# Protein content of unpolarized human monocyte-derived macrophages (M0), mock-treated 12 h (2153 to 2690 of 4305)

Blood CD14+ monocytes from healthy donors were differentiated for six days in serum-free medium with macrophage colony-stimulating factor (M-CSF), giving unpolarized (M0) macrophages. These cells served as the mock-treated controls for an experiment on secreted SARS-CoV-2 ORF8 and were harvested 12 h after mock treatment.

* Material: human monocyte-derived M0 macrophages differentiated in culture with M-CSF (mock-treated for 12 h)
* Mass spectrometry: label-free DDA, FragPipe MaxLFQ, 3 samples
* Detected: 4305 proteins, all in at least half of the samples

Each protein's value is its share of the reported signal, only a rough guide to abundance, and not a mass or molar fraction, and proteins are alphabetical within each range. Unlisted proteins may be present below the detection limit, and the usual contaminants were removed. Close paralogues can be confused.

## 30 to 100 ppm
* ABCB7 – Iron-sulfur clusters transporter ABCB7, mitochondrial
* ABHD14B – Putative protein-lysine deacylase ABHD14B
* ABHD3 – Phospholipase ABHD3
* ABHD6 – Monoacylglycerol lipase ABHD6
* ABRACL – Costars family protein ABRACL
* ACOT7 – Cytosolic acyl coenzyme A thioester hydrolase
* ACOX3 – Peroxisomal acyl-coenzyme A oxidase 3
* ACP3 – Prostatic acid phosphatase
* ACSF3 – Malonate--CoA ligase ACSF3, mitochondrial
* ACTL6A – Actin-like protein 6A
* ACTR1B – Beta-centractin
* ADCY7 – Adenylate cyclase type 7
* ADISSP – Adipose-secreted signaling protein
* ADO – 2-aminoethanethiol dioxygenase
* AGAP3 – Arf-GAP with GTPase, ANK repeat and PH domain-containing protein 3
* AGPAT3 – 1-acyl-sn-glycerol-3-phosphate acyltransferase gamma
* AGPAT4 – 1-acyl-sn-glycerol-3-phosphate acyltransferase delta
* AGTRAP – Type-1 angiotensin II receptor-associated protein
* AIP – AH receptor-interacting protein
* AKT1 – RAC-alpha serine/threonine-protein kinase
* ALG1 – Chitobiosyldiphosphodolichol beta-mannosyltransferase
* AMPD3 – AMP deaminase 3
* ANO10 – Anoctamin-10
* APLP2 – Amyloid beta precursor like protein 2
* APOOL – MICOS complex subunit MIC27
* ARFGAP2 – ADP-ribosylation factor GTPase-activating protein 2
* ARFIP1 – Arfaptin-1
* ARHGAP27 – Rho GTPase-activating protein 27
* ARHGEF7 – Rho guanine nucleotide exchange factor 7
* ARL15 – ADP-ribosylation factor-like protein 15
* ARPC5L – Actin-related protein 2/3 complex subunit 5-like protein
* ASAP1 – Arf-GAP with SH3 domain, ANK repeat and PH domain-containing protein 1
* ATG16L1 – Autophagy-related protein 16-1
* ATG5 – Autophagy protein 5
* ATOX1 – Copper transport protein ATOX1
* ATP5PF – ATP synthase peripheral stalk subunit F6, mitochondrial
* ATXN2L – Ataxin-2-like protein
* B3GAT3 – Galactosylgalactosylxylosylprotein 3-beta-glucuronosyltransferase 3
* B4GALT1 – Beta-1,4-galactosyltransferase 1
* BCKDHA – 2-oxoisovalerate dehydrogenase subunit alpha, mitochondrial
* BCKDHB – 2-oxoisovalerate dehydrogenase subunit beta, mitochondrial
* BLOC1S2 – Biogenesis of lysosome-related organelles complex 1 subunit 2
* BLTP3A – Bridge-like lipid transfer protein family member 3A
* BNIP2 – BCL2/adenovirus E1B 19 kDa protein-interacting protein 2
* BRCC3 – Lys-63-specific deubiquitinase BRCC36
* BRI3 – Membrane protein BRI3
* BTD – Biotinidase
* C11orf54 – Ester hydrolase C11orf54
* C19orf53 – Leydig cell tumor 10 kDa protein homolog
* C2CD5 – C2 domain-containing protein 5
* C6orf47 – Uncharacterized protein C6orf47
* CAMK1D – Calcium/calmodulin-dependent protein kinase type 1D
* CAMK2D – Calcium/calmodulin-dependent protein kinase type II subunit delta
* CARS1 – Cysteine--tRNA ligase, cytoplasmic
* CASP3 – Caspase-3
* CAVIN2 – Caveolae-associated protein 2
* CC2D1A – Coiled-coil and C2 domain-containing protein 1A
* CCAR1 – Cell division cycle and apoptosis regulator protein 1
* CCDC9 – Coiled-coil domain-containing protein 9
* CD109 – CD109 antigen
* CD22 – B-cell receptor CD22
* CD4 – T-cell surface glycoprotein CD4
* CEBPB – CCAAT/enhancer-binding protein beta
* CEP170 – Centrosomal protein of 170 kDa
* CHERP – Calcium homeostasis endoplasmic reticulum protein
* CHMP2B – Charged multivesicular body protein 2b
* CHMP3 – Charged multivesicular body protein 3
* CHORDC1 – Cysteine and histidine-rich domain-containing protein 1
* CHUK – Inhibitor of nuclear factor kappa-B kinase subunit alpha
* CIAO1 – Probable cytosolic iron-sulfur protein assembly protein CIAO1
* CIAO2A – Cytosolic iron-sulfur assembly component 2A
* CLCC1 – Chloride channel CLIC-like protein 1
* CLIP1 – CAP-Gly domain-containing linker protein 1
* CLN3 – Battenin
* CMAS – N-acylneuraminate cytidylyltransferase
* CNBP – CCHC-type zinc finger nucleic acid binding protein
* CNPY4 – Protein canopy homolog 4
* COASY – Bifunctional coenzyme A synthase
* COMMD10 – COMM domain-containing protein 10
* COMMD3 – COMM domain-containing protein 3
* COPS5 – COP9 signalosome complex subunit 5
* COQ5 – 2-methoxy-6-polyprenyl-1,4-benzoquinol methylase, mitochondrial
* COQ7 – NADPH-dependent 3-demethoxyubiquinone 3-hydroxylase, mitochondrial
* COQ9 – Ubiquinone biosynthesis protein COQ9, mitochondrial
* COX7A2L – Cytochrome c oxidase subunit 7A2-like, mitochondrial
* COX7C – Cytochrome c oxidase subunit 7C, mitochondrial
* CREB1 – Cyclic AMP-responsive element-binding protein 1
* CRELD2 – Protein disulfide isomerase CRELD2
* CRK – Adapter molecule crk
* CRTAP – Cartilage-associated protein
* CSE1L – Exportin-2
* CSGALNACT2 – Chondroitin sulfate N-acetylgalactosaminyltransferase 2
* CSNK1A1 – Casein kinase I isoform alpha
* CTNNBL1 – Beta-catenin-like protein 1
* CTNND1 – Catenin delta-1
* CTPS1 – CTP synthase 1
* CUL3 – Cullin-3
* CUL5 – Cullin-5
* CUX1 – Protein CASP
* DAGLB – Diacylglycerol lipase-beta
* DAP3 – Small ribosomal subunit protein mS29
* DAPK1 – Death-associated protein kinase 1
* DBT – Lipoamide acyltransferase component of branched-chain alpha-keto acid dehydrogenase complex, mitochondrial
* DDAH2 – Putative hydrolase DDAH2
* DDHD1 – Phospholipase DDHD1
* DDX21 – Nucleolar RNA helicase 2
* DDX3Y – ATP-dependent RNA helicase DDX3Y
* DDX42 – ATP-dependent RNA helicase DDX42
* DES – Desmin
* DFFA – DNA fragmentation factor subunit alpha
* DMXL1 – DmX-like protein 1
* DMXL2 – DmX-like protein 2
* DNAJC10 – DnaJ homolog subfamily C member 10
* DNAJC8 – DnaJ homolog subfamily C member 8
* DOCK11 – Dedicator of cytokinesis protein 11
* DOK1 – Docking protein 1
* DOP1B – Protein DOP1B
* DPP4 – Dipeptidyl peptidase 4
* DRG1 – Developmentally-regulated GTP-binding protein 1
* DUT – Deoxyuridine 5'-triphosphate nucleotidohydrolase, mitochondrial
* DYNLT3 – Dynein light chain Tctex-type 3
* EBNA1BP2 – Probable rRNA-processing protein EBP2
* ECHDC1 – Ethylmalonyl-CoA decarboxylase
* ECPAS – Proteasome adapter and scaffold protein ECM29
* EDEM2 – ER degradation-enhancing alpha-mannosidase-like protein 2
* EHHADH – Peroxisomal bifunctional enzyme
* EIF1 – Eukaryotic translation initiation factor 1
* EIF2A – Eukaryotic translation initiation factor 2A
* EIF2AK2 – Interferon-induced, double-stranded RNA-activated protein kinase
* EIF2B3 – Translation initiation factor eIF2B subunit gamma
* EIF2B4 – Translation initiation factor eIF2B subunit delta
* EIF2B5 – Translation initiation factor eIF2B subunit epsilon
* EIF4EBP1 – Eukaryotic translation initiation factor 4E-binding protein 1
* EIF5B – Eukaryotic translation initiation factor 5B
* ELANE – Neutrophil elastase
* EMC3 – ER membrane protein complex subunit 3
* EMC7 – Endoplasmic reticulum membrane protein complex subunit 7
* EMC8 – ER membrane protein complex subunit 8
* EMILIN2 – EMILIN-2
* ENG – Endoglin
* ENPP4 – Bis(5'-adenosyl)-triphosphatase ENPP4
* ENSA – Alpha-endosulfine
* ENTPD1 – Ectonucleoside triphosphate diphosphohydrolase 1
* EOGT – EGF domain-specific O-linked N-acetylglucosamine transferase
* EPS15 – Epidermal growth factor receptor substrate 15
* EPS15L1 – Epidermal growth factor receptor substrate 15-like 1
* ERAP2 – Endoplasmic reticulum aminopeptidase 2
* ERMP1 – Endoplasmic reticulum metallopeptidase 1
* ETFDH – Electron transfer flavoprotein-ubiquinone oxidoreductase, mitochondrial
* FAM114A2 – Protein FAM114A2
* FAM50A – Protein FAM50A
* FAM98A – Protein FAM98A
* FAM98B – Protein FAM98B
* FARP1 – FERM, ARHGEF and pleckstrin domain-containing protein 1
* FCAR – Immunoglobulin alpha Fc receptor
* FCGR3A – Low affinity immunoglobulin gamma Fc region receptor III-A
* FES – Tyrosine-protein kinase Fes/Fps
* FIP1L1 – Pre-mRNA 3'-end-processing factor FIP1
* FKBP5 – Peptidyl-prolyl cis-trans isomerase FKBP5
* FMNL2 – Formin-like protein 2
* FNDC3A – Fibronectin type-III domain-containing protein 3A
* FPR3 – N-formyl peptide receptor 3
* FRMD8 – FERM domain-containing protein 8
* GALC – Galactocerebrosidase
* GALK1 – Galactokinase
* GALNS – N-acetylgalactosamine-6-sulfatase
* GALNT1 – Polypeptide N-acetylgalactosaminyltransferase 1
* GALNT7 – N-acetylgalactosaminyltransferase 7
* GAPVD1 – GTPase-activating protein and VPS9 domain-containing protein 1
* GCDH – Glutaryl-CoA dehydrogenase, mitochondrial
* GCLC – Glutamate--cysteine ligase catalytic subunit
* GDE1 – Glycerophosphodiester phosphodiesterase 1
* GET4 – Golgi to ER traffic protein 4 homolog
* GGA1 – ADP-ribosylation factor-binding protein GGA1
* GIMAP1 – GTPase IMAP family member 1
* GLYR1 – Cytokine-like nuclear factor N-PAC
* GMIP – GEM-interacting protein
* GMPS – GMP synthase [glutamine-hydrolyzing]
* GOLGA2 – Golgin subfamily A member 2
* GOLGA4 – Golgin subfamily A member 4
* GOLT1B – Vesicle transport protein GOT1B
* GON7 – EKC/KEOPS complex subunit GON7
* GORASP1 – Golgi reassembly-stacking protein 1
* GOSR1 – Golgi SNAP receptor complex member 1
* GOSR2 – Golgi SNAP receptor complex member 2
* GPAA1 – GPI-anchor transamidase component GPAA1
* GPAT3 – Glycerol-3-phosphate acyltransferase 3
* GRSF1 – G-rich sequence factor 1
* GSDMD – Gasdermin-D
* GSTM1 – Glutathione S-transferase Mu 1
* GTPBP4 – GTP-binding protein 4
* GUK1 – Guanylate kinase
* HAAO – 3-hydroxyanthranilate 3,4-dioxygenase
* HAVCR2 – Hepatitis A virus cellular receptor 2
* HDGFL2 – Hepatoma-derived growth factor-related protein 2
* HDHD3 – Haloacid dehalogenase-like hydrolase domain-containing protein 3
* HECTD3 – E3 ubiquitin-protein ligase HECTD3
* HIGD1A – HIG1 domain family member 1A, mitochondrial
* HOOK3 – Protein Hook homolog 3
* HSD17B14 – L-fucose dehydrogenase
* HTT – Huntingtin
* HYCC2 – Hyccin 2
* HYPK – Huntingtin-interacting protein K
* IAH1 – Isoamyl acetate-hydrolyzing esterase 1 homolog
* ICAM3 – Intercellular adhesion molecule 3
* IDE – Insulin-degrading enzyme
* IER3IP1 – Immediate early response 3-interacting protein 1
* IFIT1 – Antiviral innate immune response effector IFIT1
* IKBIP – Inhibitor of nuclear factor kappa-B kinase-interacting protein
* IKBKG – NF-kappa-B essential modulator
* IL18 – Interleukin-18
* IMPA1 – Inositol monophosphatase 1
* IPO5 – Importin-5
* IPO7 – Importin-7
* IQSEC1 – IQ motif and SEC7 domain-containing protein 1
* IRAK4 – Interleukin-1 receptor-associated kinase 4
* IRGQ – Immunity-related GTPase family Q protein
* ITFG1 – T-cell immunomodulatory protein
* ITSN2 – Intersectin-2
* JAGN1 – Protein jagunal homolog 1
* JAK1 – Tyrosine-protein kinase JAK1
* KIAA2013 – Uncharacterized protein KIAA2013
* KPNA3 – Importin subunit alpha-4
* LACTB2 – Endoribonuclease LACTB2
* LGALS8 – Galectin-8
* LHFPL2 – LHFPL tetraspan subfamily member 2 protein
* LHPP – Phospholysine phosphohistidine inorganic pyrophosphate phosphatase
* LILRA6 – Leukocyte immunoglobulin-like receptor subfamily A member 6
* LILRB1 – Leukocyte immunoglobulin-like receptor subfamily B member 1
* LNPEP – Leucyl-cystinyl aminopeptidase
* LPCAT1 – Lysophosphatidylcholine acyltransferase 1
* LPIN1 – Phosphatidate phosphatase LPIN1
* LRCH1 – Leucine-rich repeat and calponin homology domain-containing protein 1
* LRRC40 – Leucine-rich repeat-containing protein 40
* LSM1 – U6 snRNA-associated Sm-like protein LSm1
* LY75 – Lymphocyte antigen 75
* LY9 – T-lymphocyte surface antigen Ly-9
* MACF1 – Microtubule-actin cross-linking factor 1, isoforms 1/2/3/4/5
* MACROH2A2 – Core histone macro-H2A.2
* MAP1LC3B2 – Microtubule-associated protein 1 light chain 3 beta 2
* MAP7D1 – MAP7 domain-containing protein 1
* MAPKAPK2 – MAP kinase-activated protein kinase 2
* MAT2B – Methionine adenosyltransferase 2 subunit beta
* MECP2 – Methyl-CpG-binding protein 2
* METAP1 – Methionine aminopeptidase 1
* METAP2 – Methionine aminopeptidase 2
* MFF – Mitochondrial fission factor
* MFN2 – Mitofusin-2
* MIA2 – Melanoma inhibitory activity protein 2
* MMP14 – Matrix metalloproteinase-14
* MPZL1 – Myelin protein zero-like protein 1
* MRC2 – C-type mannose receptor 2
* MRPL4 – Large ribosomal subunit protein uL4m
* MRPL46 – Large ribosomal subunit protein mL46
* MRPS22 – Small ribosomal subunit protein mS22
* MRPS26 – Small ribosomal subunit protein mS26
* MTCH1 – Mitochondrial carrier homolog 1
* MTHFS – 5-formyltetrahydrofolate cyclo-ligase
* MTX2 – Metaxin-2
* MYD88 – Myeloid differentiation primary response protein MyD88
* MYO1D – Unconventional myosin-Id
* NAA10 – N-alpha-acetyltransferase 10
* NAA15 – N-alpha-acetyltransferase 15, NatA auxiliary subunit
* NAT10 – RNA cytidine acetyltransferase
* NDUFA11 – NADH dehydrogenase [ubiquinone] 1 alpha subcomplex subunit 11
* NDUFB5 – NADH dehydrogenase [ubiquinone] 1 beta subcomplex subunit 5, mitochondrial
* NDUFB6 – NADH dehydrogenase [ubiquinone] 1 beta subcomplex subunit 6
* NDUFB8 – NADH dehydrogenase [ubiquinone] 1 beta subcomplex subunit 8, mitochondrial
* NDUFS4 – NADH dehydrogenase [ubiquinone] iron-sulfur protein 4, mitochondrial
* NDUFS8 – NADH dehydrogenase [ubiquinone] iron-sulfur protein 8, mitochondrial
* NEK9 – Serine/threonine-protein kinase Nek9
* NHLRC2 – NHL repeat-containing protein 2
* NHLRC3 – NHL repeat-containing protein 3
* NHP2 – H/ACA ribonucleoprotein complex subunit 2
* NMI – N-myc-interactor
* NOP2 – 28S rRNA (cytosine(4447)-C(5))-methyltransferase
* NPEPL1 – Probable aminopeptidase NPEPL1
* NRBP1 – Nuclear receptor-binding protein
* NRP1 – Neuropilin-1
* NRP2 – Neuropilin-2
* NUDCD1 – NudC domain-containing protein 1
* NUDT9 – ADP-ribose pyrophosphatase, mitochondrial
* NUP133 – Nuclear pore complex protein Nup133
* NUP155 – Nuclear pore complex protein Nup155
* NUP54 – Nucleoporin p54
* OAS2 – 2'-5'-oligoadenylate synthase 2
* OGA – Protein O-GlcNAcase
* OGFR – Opioid growth factor receptor
* OGFRL1 – Opioid growth factor receptor-like protein 1
* ORMDL2 – ORM1-like protein 2
* OSBP – Oxysterol-binding protein 1
* OTULINL – Inactive ubiquitin thioesterase OTULINL
* P3H1 – Prolyl 3-hydroxylase 1
* PCBD1 – Pterin-4-alpha-carbinolamine dehydratase
* PDE4DIP – Myomegalin
* PDHX – Pyruvate dehydrogenase protein X component, mitochondrial
* PDLIM2 – PDZ and LIM domain protein 2
* PDP1 – [Pyruvate dehydrogenase [acetyl-transferring]]-phosphatase 1, mitochondrial
* PDS5A – Sister chromatid cohesion protein PDS5 homolog A
* PFDN2 – Prefoldin subunit 2
* PGM3 – Phosphoacetylglucosamine mutase
* PI4KA – Phosphatidylinositol 4-kinase alpha
* PIGK – GPI-anchor transamidase
* PIGT – GPI-anchor transamidase component PIGT
* PIK3R1 – Phosphatidylinositol 3-kinase regulatory subunit alpha
* PIN1 – Peptidyl-prolyl cis-trans isomerase NIMA-interacting 1
* PLEKHB2 – Pleckstrin homology domain-containing family B member 2
* PLEKHF2 – Pleckstrin homology domain-containing family F member 2
* PLEKHO1 – Pleckstrin homology domain-containing family O member 1
* PLSCR1 – Phospholipid scramblase 1
* PLXDC2 – Plexin domain-containing protein 2
* PLXNA1 – Plexin-A1
* PMM2 – Phosphomannomutase 2
* PNN – Pinin
* PNPT1 – Polyribonucleotide nucleotidyltransferase 1, mitochondrial
* POGLUT1 – Protein O-glucosyltransferase 1
* POLR2E – DNA-directed RNA polymerases I, II, and III subunit RPABC1
* PPAN – Suppressor of SWI4 1 homolog
* PPFIA1 – Liprin-alpha-1
* PPM1A – Protein phosphatase 1A
* PPP2R2A – Serine/threonine-protein phosphatase 2A 55 kDa regulatory subunit B alpha isoform
* PPP6C – Serine/threonine-protein phosphatase 6 catalytic subunit
* PQBP1 – Polyglutamine-binding protein 1
* PRKAA1 – 5'-AMP-activated protein kinase catalytic subunit alpha-1
* PRKCA – Protein kinase C alpha type
* PRMT1 – Protein arginine N-methyltransferase 1
* PRMT5 – Protein arginine N-methyltransferase 5
* PRPF6 – Pre-mRNA-processing factor 6
* PRPS1 – Ribose-phosphate pyrophosphokinase 1
* PRRC2C – Protein PRRC2C
* PSIP1 – PC4 and SFRS1-interacting protein
* PSPC1 – Paraspeckle component 1
* PTCD3 – Small ribosomal subunit protein mS39
* PTDSS1 – Phosphatidylserine synthase 1
* PTGR1 – Prostaglandin reductase 1
* PTK2B – Protein-tyrosine kinase 2-beta
* PTP4A2 – Protein tyrosine phosphatase type IVA 2
* PTRH2 – Peptidyl-tRNA hydrolase 2, mitochondrial
* PURB – Transcriptional regulator protein Pur-beta
* PYM1 – Partner of Y14 and mago
* QNG1 – Queuosine 5'-phosphate N-glycosylase/hydrolase
* RAB22A – Ras-related protein Rab-22A
* RAB29 – Ras-related protein Rab-7L1
* RAB3GAP1 – Rab3 GTPase-activating protein catalytic subunit
* RAB43 – Ras-related protein Rab-43
* RABGGTB – Geranylgeranyl transferase type-2 subunit beta
* RABIF – Guanine nucleotide exchange factor MSS4
* RABL6 – Rab-like protein 6
* RAD23A – UV excision repair protein RAD23 homolog A
* RANGAP1 – Ran GTPase-activating protein 1
* RAP2A – Ras-related protein Rap-2a
* RAP2C – Ras-related protein Rap-2c
* RASSF2 – Ras association domain-containing protein 2
* RBM26 – RNA-binding protein 26
* RBX1 – E3 ubiquitin-protein ligase RBX1
* RCN2 – Reticulocalbin-2
* RCSD1 – CapZ-interacting protein
* REEP4 – Receptor expression-enhancing protein 4
* RELA – Transcription factor p65
* RFTN1 – Raftlin
* RGS10 – Regulator of G-protein signaling 10
* RIGI – Antiviral innate immune response receptor RIG-I
* RMDN2 – Regulator of microtubule dynamics protein 2
* RNF130 – E3 ubiquitin-protein ligase RNF130
* RNF185 – E3 ubiquitin-protein ligase RNF185
* RNF20 – E3 ubiquitin-protein ligase BRE1A
* RNF5 – E3 ubiquitin-protein ligase RNF5
* RNPS1 – RNA-binding protein with serine-rich domain 1
* ROCK1 – Rho-associated protein kinase 1
* ROCK2 – Rho-associated protein kinase 2
* RPRD1B – Regulation of nuclear pre-mRNA domain-containing protein 1B
* RPS21 – Small ribosomal subunit protein eS21
* RPS29 – Small ribosomal subunit protein uS14
* RPS6KA3 – Ribosomal protein S6 kinase alpha-3
* SART3 – Spliceosome associated factor 3, U4/U6 recycling protein
* SCFD2 – Sec1 family domain-containing protein 2
* SCRIB – Protein scribble homolog
* SCYL1 – N-terminal kinase-like protein
* SDHC – Succinate dehydrogenase cytochrome b560 subunit, mitochondrial
* SEC11C – Signal peptidase complex catalytic subunit SEC11C
* SEH1L – Nucleoporin SEH1
* SEPHS2 – Selenide, water dikinase 2
* SFXN1 – Sideroflexin-1
* SH3BP1 – SH3 domain-binding protein 1
* SH3KBP1 – SH3 domain-containing kinase-binding protein 1
* SHMT1 – Serine hydroxymethyltransferase, cytosolic
* SKIC8 – Superkiller complex protein 8
* SLC11A1 – Natural resistance-associated macrophage protein 1
* SLC12A6 – Solute carrier family 12 member 6
* SLC12A9 – Solute carrier family 12 member 9
* SLC15A3 – Solute carrier family 15 member 3
* SLC1A5 – Neutral amino acid transporter B(0)
* SLC27A4 – Long-chain fatty acid transport protein 4
* SLC2A5 – Solute carrier family 2, facilitated glucose transporter member 5
* SLC7A7 – Y+L amino acid transporter 1
* SLC9A1 – Sodium/hydrogen exchanger 1
* SLK – STE20-like serine/threonine-protein kinase
* SMARCA4 – SWI/SNF-related matrix-associated actin-dependent regulator of chromatin subfamily A member 4
* SMC1A – Structural maintenance of chromosomes protein 1A
* SMU1 – WD40 repeat-containing protein SMU1
* SNX4 – Sorting nexin-4
* SPRYD4 – SPRY domain-containing protein 4
* SRSF5 – Serine/arginine-rich splicing factor 5
* ST14 – Suppressor of tumorigenicity 14 protein
* STARD3NL – STARD3 N-terminal-like protein
* STAT2 – Signal transducer and activator of transcription 2
* STAT3 – Signal transducer and activator of transcription 3
* STRN4 – Striatin-4
* SUPT5H – Transcription elongation factor SPT5
* SYAP1 – Synapse-associated protein 1
* TAOK2 – Serine/threonine-protein kinase TAO2
* TAPBPL – Tapasin-related protein
* TCF25 – Ribosome quality control complex subunit TCF25
* TCOF1 – Treacle protein
* TES – Testin
* TGOLN2 – Trans-Golgi network integral membrane protein 2
* THUMPD1 – THUMP domain-containing protein 1
* TK2 – Thymidine kinase 2, mitochondrial
* TKFC – Triokinase/FMN cyclase
* TM6SF1 – Transmembrane 6 superfamily member 1
* TMED1 – Transmembrane emp24 domain-containing protein 1
* TMED3 – Transmembrane emp24 domain-containing protein 3
* TMEM214 – Transmembrane protein 214
* TMEM38B – Trimeric intracellular cation channel type B
* TMEM63B – Mechanosensitive cation channel TMEM63B
* TMEM70 – Transmembrane protein 70, mitochondrial
* TMEM87B – Transmembrane protein 87B
* TMT1B – Thiol S-methyltransferase TMT1B
* TMX4 – Thioredoxin-related transmembrane protein 4
* TNFAIP8 – Tumor necrosis factor alpha-induced protein 8
* TNKS1BP1 – 182 kDa tankyrase-1-binding protein
* TNPO3 – Transportin-3
* TOMM20 – Mitochondrial import receptor subunit TOM20 homolog
* TOP2B – DNA topoisomerase 2-beta
* TRA2A – Transformer-2 protein homolog alpha
* TRAF3IP3 – TRAF3-interacting JNK-activating modulator
* TRAPPC1 – Trafficking protein particle complex subunit 1
* TRAPPC12 – Trafficking protein particle complex subunit 12
* TRAPPC4 – Trafficking protein particle complex subunit 4
* TRIR – Telomerase RNA component interacting RNase
* TRPM2 – Transient receptor potential cation channel subfamily M member 2
* TSC22D4 – TSC22 domain family protein 4
* TSG101 – Tumor susceptibility gene 101 protein
* TSNAX – Translin-associated protein X
* TUBG1 – Tubulin gamma-1 chain
* TWF1 – Twinfilin-1
* TXN2 – Thioredoxin, mitochondrial
* TXNRD2 – Thioredoxin reductase 2, mitochondrial
* U2SURP – U2 snRNP-associated SURP motif-containing protein
* UBA5 – Ubiquitin-like modifier-activating enzyme 5
* UBE2G2 – Ubiquitin-conjugating enzyme E2 G2
* UBE2H – Ubiquitin-conjugating enzyme E2 H
* UBE2K – Ubiquitin-conjugating enzyme E2 K
* UBLCP1 – Ubiquitin-like domain-containing CTD phosphatase 1
* UBXN7 – UBX domain-containing protein 7
* UCHL5 – Ubiquitin carboxyl-terminal hydrolase isozyme L5
* UFC1 – Ubiquitin-fold modifier-conjugating enzyme 1
* UFD1 – Ubiquitin recognition factor in ER-associated degradation protein 1
* UFSP2 – Ufm1-specific protease 2
* VBP1 – Prefoldin subunit 3
* VNN1 – Pantetheinase
* VPS11 – Vacuolar protein sorting-associated protein 11 homolog
* VPS16 – Vacuolar protein sorting-associated protein 16 homolog
* VPS33A – Vacuolar protein sorting-associated protein 33A
* VPS33B – Vacuolar protein sorting-associated protein 33B
* VPS36 – Vacuolar protein-sorting-associated protein 36
* VPS45 – Vacuolar protein sorting-associated protein 45
* WASHC3 – WASH complex subunit 3
* WASHC4 – WASH complex subunit 4
* WBP11 – WW domain-binding protein 11
* WBP2 – WW domain-binding protein 2
* WDR5 – WD repeat-containing protein 5
* WDR7 – WD repeat-containing protein 7
* WDR81 – WD repeat-containing protein 81
* WIPI2 – WD repeat domain phosphoinositide-interacting protein 2
* YARS2 – Tyrosine--tRNA ligase, mitochondrial
* YBX3 – Y-box-binding protein 3
* YIF1B – Protein YIF1B
* YIPF3 – Protein YIPF3
* YIPF5 – Protein YIPF5
* YLPM1 – YLP motif-containing protein 1
* YTHDF3 – YTH domain-containing family protein 3
* ZC3H15 – Zinc finger CCCH domain-containing protein 15
* ZC3H18 – Zinc finger CCCH domain-containing protein 18
* ZFPL1 – Zinc finger protein-like 1
* ZNF207 – BUB3-interacting and GLEBS motif-containing protein ZNF207

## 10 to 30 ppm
* ARFGAP1 – ADP-ribosylation factor GTPase-activating protein 1
* ASRGL1 – Isoaspartyl peptidase/L-asparaginase
* ATP11A – Phospholipid-transporting ATPase IH
* BLOC1S4 – Biogenesis of lysosome-related organelles complex 1 subunit 4
* CLN8 – Protein CLN8
* CLPX – ATP-dependent clpX-like chaperone, mitochondrial
* COA3 – Cytochrome c oxidase assembly factor 3 homolog, mitochondrial
* COPS8 – COP9 signalosome complex subunit 8
* DENND3 – DENN domain-containing protein 3
* DNAJC11 – DnaJ homolog subfamily C member 11
* DPY30 – Protein dpy-30 homolog
* EEFSEC – Selenocysteine-specific elongation factor
* EMC4 – ER membrane protein complex subunit 4
* FAIM – Fas apoptotic inhibitory molecule 1
* FDXR – NADPH:adrenodoxin oxidoreductase, mitochondrial
* GDAP2 – Ganglioside-induced differentiation-associated protein 2
* GTF2I – General transcription factor II-I
* HDAC1 – Histone deacetylase 1
* IMPDH1 – Inosine-5'-monophosphate dehydrogenase 1
* KMO – Kynurenine 3-monooxygenase
* KPNA1 – Importin subunit alpha-5
* ME1 – NADP-dependent malic enzyme
* MFSD1 – Lysosomal dipeptide transporter MFSD1
* MMAB – Corrinoid adenosyltransferase MMAB
* NDUFS7 – NADH dehydrogenase [ubiquinone] iron-sulfur protein 7, mitochondrial
* NUBP1 – Cytosolic Fe-S cluster assembly factor NUBP1
* NUP107 – Nuclear pore complex protein Nup107
* OSBPL11 – Oxysterol-binding protein-related protein 11
* PFKM – ATP-dependent 6-phosphofructokinase, muscle type
* PGPEP1 – Pyroglutamyl-peptidase 1
* PPM1B – Protein phosphatase 1B
* PPP1R12A – Protein phosphatase 1 regulatory subunit 12A
* PPP1R14B – Protein phosphatase 1 regulatory subunit 14B
* PRNP – Major prion protein
* PSEN1 – Presenilin-1
* PTER – N-acetyltaurine hydrolase
* RBM12 – RNA-binding protein 12
* RBM12B – RNA-binding protein 12B
* REEP3 – Receptor expression-enhancing protein 3
* RHOF – Rho-related GTP-binding protein RhoF
* RIPK3 – Receptor-interacting serine/threonine-protein kinase 3
* RNASEH2A – Ribonuclease H2 subunit A
* SDF2 – Stromal cell-derived factor 2
* SIRT2 – NAD-dependent protein deacetylase sirtuin-2
* SKIC2 – Superkiller complex protein 2
* SLC35B2 – Adenosine 3'-phospho 5'-phosphosulfate transporter 1
* SNRPB2 – U2 small nuclear ribonucleoprotein B''
* SNX12 – Sorting nexin-12
* TMEM9B – Transmembrane protein 9B
* TOR3A – Torsin-3A
* UBE2Z – Ubiquitin-conjugating enzyme E2 Z
* WDFY4 – WD repeat- and FYVE domain-containing protein 4